## Blue-light-triggered BN2 proximity labeling around APEX2-ILK in human cultured cells

Human cultured cells carrying a doxycycline-inducible APEX2-ILK fusion were treated with the BN2 probe and exposed to blue light for two minutes. Light excites BN2 bound to APEX2 and labels nearby proteins with biotin, without added hydrogen peroxide. Biotinylated proteins were pulled down with streptavidin and compared with cells not given doxycycline.

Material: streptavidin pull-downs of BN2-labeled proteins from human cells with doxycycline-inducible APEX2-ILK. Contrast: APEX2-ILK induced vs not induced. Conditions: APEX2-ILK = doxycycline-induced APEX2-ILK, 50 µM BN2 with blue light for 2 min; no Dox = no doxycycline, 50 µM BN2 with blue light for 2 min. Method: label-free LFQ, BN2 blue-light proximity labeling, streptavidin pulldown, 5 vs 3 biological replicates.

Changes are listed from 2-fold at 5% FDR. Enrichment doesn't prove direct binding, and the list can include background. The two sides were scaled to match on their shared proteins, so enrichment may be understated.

Of 1296 proteins compared, 27 were enriched.

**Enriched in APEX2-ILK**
gene name	factor	same direction in
RSU1	260-fold	5/5
ILK	250-fold	5/5
LIMS1	47-fold	5/5
CCT2	8.8-fold	5/5
CCT7	3.3-fold	5/5
TCP1	3.3-fold	5/5
CCT8	3.1-fold	5/5
FKBP4	2.9-fold	5/5
EIF5B	2.7-fold	5/5
FLNC	2.4-fold	5/5
DNAJA2	2.4-fold	5/5
DNAJA1	2.4-fold	5/5
BAG2	2.3-fold	5/5
NCL	2.3-fold	5/5
PABPC4	2.3-fold	5/5
AIP	2.3-fold	5/5
TMEM33	2.3-fold	5/5
PCK2	2.2-fold	5/5
DBN1	2.2-fold	5/5
HNRNPC	2.2-fold	5/5
STIP1	2.1-fold	5/5
MDH2	2.1-fold	5/5
HEXB	2.1-fold	5/5
AP2S1	2.1-fold	5/5
YBX1	2.1-fold	5/5
SNX5	2-fold	5/5

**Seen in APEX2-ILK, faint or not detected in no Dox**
gene	replicates detected
SMN1	5/5

RSU1, ILK and PINCH-1 (LIMS1) are by far the most enriched, in line with the known ILK adhesion complex. Several subunits of the CCT/TRiC chaperonin follow, along with HSP90 co-chaperones and HSP70 regulators (FKBP4, STIP1, AIP, DNAJA1, DNAJA2, BAG2). These chaperones may reflect folding of the newly made fusion protein rather than ILK's role at adhesion sites.